== Proteins co-purifying with V5-tagged anchored Zika virus capsid from Aedes aegypti AF5 mosquito cells, compared with a V5-eGFP control ==

Flavivirus capsid is first made as anchored capsid (AC), which carries a hydrophobic C-terminal segment that tethers it to the endoplasmic reticulum membrane until it is cleaved to release mature capsid. Aedes aegypti AF5 mosquito cells stably expressing V5-tagged anchored capsid or V5-tagged eGFP were lysed. Anti-V5 pull-downs from the two lines were compared to find proteins that bind the viral protein specifically.

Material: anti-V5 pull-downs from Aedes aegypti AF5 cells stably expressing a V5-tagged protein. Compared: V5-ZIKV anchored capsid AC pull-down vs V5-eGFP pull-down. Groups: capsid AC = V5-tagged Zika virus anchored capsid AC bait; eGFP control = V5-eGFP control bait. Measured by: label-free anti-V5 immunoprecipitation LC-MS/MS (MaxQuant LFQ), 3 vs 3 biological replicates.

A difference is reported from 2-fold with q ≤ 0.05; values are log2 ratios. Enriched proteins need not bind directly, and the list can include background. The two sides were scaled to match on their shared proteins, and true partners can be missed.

Of 89 proteins tested, 36 were enriched.

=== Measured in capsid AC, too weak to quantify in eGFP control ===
gene_or_accession,name,replicates_detected
Q16KT4,AAEL012880-PA,3/3
Q1HRV1,40S ribosomal protein S2,3/3
Q17B41,60S ribosomal protein L13,3/3
AaeL_AAEL003415,AAEL003415-PA,3/3
5567848,60S ribosomal protein L2/L8,3/3
Q16Y63,Leucine-rich immune protein (TM),3/3
A0A1S4EVD4,DDB1- and CUL4-associated factor 1,3/3
AaeL_AAEL014360,AAEL014360-PA,3/3
Q16YK5,Elongation factor Tu,3/3
Q17GX8,Tubulin beta chain,3/3
Q1HR74,Ribosomal protein L19,3/3
AaeL_AAEL002407,DNA damage-binding protein 1,3/3
AaeL_AAEL009073,La-related protein 1,3/3
AaeL_AAEL012240,AAEL012240-PA,3/3
Q175R3,Calcium-transporting ATPase,3/3
Q1HR34,60S ribosomal protein L32,3/3
23687536,RRM domain-containing protein,3/3
AaeL_AAEL001375,AAEL001375-PA,3/3
AaeL_AAEL002691,AAEL002691-PA,3/3
5568499,"Serine/threonine-protein phosphatase PGAM5, mitochondrial",3/3
AaeL_AAEL003726,AAEL003726-PA,3/3
AaeL_AAEL000321,Acetyl-coenzyme A synthetase,3/3
5572967,Uncharacterized protein,3/3
AAEL009831,Pyrroline-5-carboxylate reductase,3/3
Q16UJ3,"26S protease (S4) regulatory subunit, putative",3/3
AaeL_AAEL006634,AAEL006634-PA,3/3
5564797,Uncharacterized protein,3/3
AaeL_AAEL010652,AAEL010652-PA,3/3
5567930,EF-hand domain-containing protein,3/3
AaeL_AAEL004134,AAEL004134-PA,3/3
Q17DE9,Myosin VI,3/3
Q17L15,AAEL001471-PA,3/3
A0A0P6IX28,Putative igf-ii mrna-binding protein imp,3/3
Q16JE9,Profilin,3/3
Q17MI2,Putative sh3 domain-containing kinase-binding protein 1,3/3
AaeL_AAEL005845,Spectrin beta chain,3/3

Ribosomal proteins recur among the top hits, together with DNA damage-binding protein 1 and DDB1- and CUL4-associated factor 1, which are components of a cullin-RING ubiquitin ligase. Proteins marked as found only with anchored capsid were not detected in the control pull-downs. Because these are immunoprecipitates, abundance here reflects co-purification and not the cell's protein content.